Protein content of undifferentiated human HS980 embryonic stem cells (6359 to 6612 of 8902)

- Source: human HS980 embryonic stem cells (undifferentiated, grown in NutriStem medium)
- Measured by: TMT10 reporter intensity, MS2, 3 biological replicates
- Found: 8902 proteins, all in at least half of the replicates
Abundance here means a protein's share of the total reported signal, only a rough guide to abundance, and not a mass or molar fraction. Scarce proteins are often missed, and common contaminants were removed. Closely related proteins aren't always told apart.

| symbol | abundance (ppm) |
| --- | --- |
| ZCCHC17 | 16 |
| LYSMD1 | 16 |
| HSD3B1 | 16 |
| LCK | 16 |
| PSRC1 | 16 |
| SHKBP1 | 16 |
| FAM184B | 16 |
| TBX3 | 16 |
| RRN3 | 16 |
| VMA21 | 16 |
| CYBA | 16 |
| TRADD | 16 |
| CIAO3 | 16 |
| FAM76A | 16 |
| WRAP53 | 16 |
| FCSK | 15 |
| RNF123 | 15 |
| EHBP1L1 | 15 |
| CPXM1 | 15 |
| EDEM3 | 15 |
| POLE2 | 15 |
| RADX | 15 |
| UBE3D | 15 |
| KALRN | 15 |
| PRKD1 | 15 |
| DEGS1 | 15 |
| PNMA1 | 15 |
| MIF4GD | 15 |
| SNX19 | 15 |
| CCDC97 | 15 |
| POLR3H | 15 |
| UQCC2 | 15 |
| TNKS | 15 |
| FAM20B | 15 |
| CPNE8 | 15 |
| GALK2 | 15 |
| TECPR2 | 15 |
| SPINDOC | 15 |
| UBIAD1 | 15 |
| RNF138 | 15 |
| TTC3 | 15 |
| PPP1R3B | 15 |
| UQCR10 | 15 |
| CDO1 | 15 |
| E2F4 | 15 |
| PAPPA2 | 15 |
| CEBPG | 15 |
| TEPSIN | 15 |
| MT1F | 15 |
| TFAP2C | 15 |
| IPMK | 15 |
| ATP11B | 15 |
| COX19 | 15 |
| SMCR8 | 15 |
| TESC | 15 |
| PLSCR3 | 15 |
| ZNF146 | 15 |
| RND3 | 15 |
| AKT1S1 | 15 |
| RBMS2 | 15 |
| RUNX1 | 15 |
| ZFP82 | 15 |
| TSPAN9 | 15 |
| LAGE3 | 15 |
| C14orf119 | 15 |
| MEGF8 | 15 |
| ENOSF1 | 15 |
| HSPA12A | 15 |
| BSCL2 | 15 |
| LPXN | 15 |
| SELENOT | 15 |
| ACAD11 | 15 |
| RPS6KB1 | 15 |
| SGPP1 | 15 |
| RNASET2 | 15 |
| TMEM102 | 15 |
| TPRG1L | 15 |
| MBNL2 | 15 |
| FGFR1OP2 | 15 |
| SIPA1L2 | 15 |
| FAAP100 | 15 |
| AGPAT3 | 15 |
| GTF2A2 | 15 |
| RBM46 | 15 |
| GDPD1 | 15 |
| TNFAIP8 | 15 |
| SULF2 | 15 |
| FANCA | 15 |
| AMD1 | 15 |
| HID1 | 15 |
| CAVIN2 | 15 |
| DERL1 | 15 |
| USP3 | 15 |
| ZNF574 | 15 |
| FCHSD1 | 15 |
| TUFT1 | 15 |
| SPIN2B/SPIN2A | 15 |
| KLHDC7A | 15 |
| NFATC4 | 15 |
| NUMBL | 15 |
| P4HTM | 15 |
| GGPS1 | 15 |
| SPRYD7 | 15 |
| CENPC | 15 |
| ATP5ME | 15 |
| DPH7 | 15 |
| PITPNC1 | 15 |
| TAP1 | 15 |
| NDUFB1 | 15 |
| ELF2 | 15 |
| MASP1 | 15 |
| FXN | 15 |
| TTC7B | 15 |
| RNPC3 | 15 |
| HTRA2 | 15 |
| LAYN | 15 |
| CMTR2 | 15 |
| PXYLP1 | 15 |
| B3GNT7 | 15 |
| CDC42EP3 | 15 |
| MRNIP | 15 |
| RPS6KA5 | 15 |
| ZNF845 | 15 |
| SNX13 | 15 |
| XPR1 | 15 |
| ELP5 | 14 |
| BGN | 14 |
| ZNF148 | 14 |
| FBXW2 | 14 |
| THNSL1 | 14 |
| NRM | 14 |
| MAN2B2 | 14 |
| COMMD8 | 14 |
| SELENOI | 14 |
| TRAPPC14 | 14 |
| MT1H | 14 |
| PSMB8 | 14 |
| SLC38A5 | 14 |
| TMED5 | 14 |
| ARSB | 14 |
| ACTBL2 | 14 |
| MIEF1 | 14 |
| PLAUR | 14 |
| RAP1A | 14 |
| SIRPA | 14 |
| LAMC2 | 14 |
| CLK2 | 14 |
| URGCP | 14 |
| TRIM3 | 14 |
| ILRUN | 14 |
| SH3BGRL2 | 14 |
| FGD1 | 14 |
| TMEM98 | 14 |
| Mgu | 14 |
| CCDC82 | 14 |
| ACADS | 14 |
| TCEAL7 | 14 |
| SKI | 14 |
| TEX264 | 14 |
| BLOC1S1 | 14 |
| MLF1 | 14 |
| RNASEL | 14 |
| EPHX2 | 14 |
| FBLL1 | 14 |
| ARHGAP42 | 14 |
| CEND1 | 14 |
| ORMDL2 | 14 |
| FBXL18 | 14 |
| STX10 | 14 |
| SNUPN | 14 |
| GPRC5B | 14 |
| CD151 | 14 |
| ABL2 | 14 |
| MED10 | 14 |
| TPRN | 14 |
| STX17 | 14 |
| SBF2 | 14 |
| ZBTB21 | 14 |
| MERTK | 14 |
| ARHGAP24 | 14 |
| ARHGAP32 | 14 |
| CTU2 | 14 |
| DBF4 | 14 |
| ALKBH1 | 14 |
| MUTYH | 14 |
| EEF1AKMT2 | 14 |
| DGCR6/DGCR6L | 14 |
| ING2 | 14 |
| PUS3 | 14 |
| NAA38 | 14 |
| PARP12 | 14 |
| TTC13 | 14 |
| CYBRD1 | 14 |
| SLC6A6 | 14 |
| HOMER2 | 14 |
| ZNF66 | 14 |
| OLFM2 | 14 |
| STK11 | 14 |
| PARL | 14 |
| MARK1 | 14 |
| TUBGCP6 | 14 |
| CTTNBP2 | 14 |
| BCL2L12 | 14 |
| ALDH1L1 | 14 |
| WDR24 | 14 |
| DPAGT1 | 14 |
| SH3BGR | 14 |
| NEMP1 | 14 |
| FMN2 | 14 |
| SFXN2 | 14 |
| TIPIN | 14 |
| ZMIZ1 | 14 |
| MED26 | 14 |
| RAB3A | 14 |
| SMG5 | 14 |
| IFT56 | 14 |
| REXO1 | 14 |
| SGK3 | 14 |
| CPZ | 14 |
| RFXANK | 14 |
| LMO4 | 14 |
| CERCAM | 14 |
| RNF5 | 14 |
| SLC35A2 | 14 |
| MRPL42 | 14 |
| NFATC2IP | 14 |
| SIPA1 | 14 |
| IFT22 | 14 |
| NHS | 14 |
| LYRM4 | 14 |
| PRRX2 | 14 |
| STEAP1 | 14 |
| CEP44 | 14 |
| LTBP2 | 14 |
| KIF18A | 14 |
| ANKRD52 | 14 |
| ZBTB14 | 14 |
| ZBTB2 | 14 |
| DCAF4 | 14 |
| TSC22D4 | 14 |
| DPY19L4 | 14 |
| MOSPD1 | 14 |
| CDCA7 | 14 |
| SGSH | 14 |
| ATP8B1 | 14 |
| NDUFB8 | 14 |
| EOLA2/EOLA1 | 14 |
| MRPL23 | 14 |
| SIAH1 | 14 |
| LAMTOR3 | 14 |
| TCF4 | 14 |
| RNF146 | 14 |
| GEMIN6 | 14 |
| RAD23A | 14 |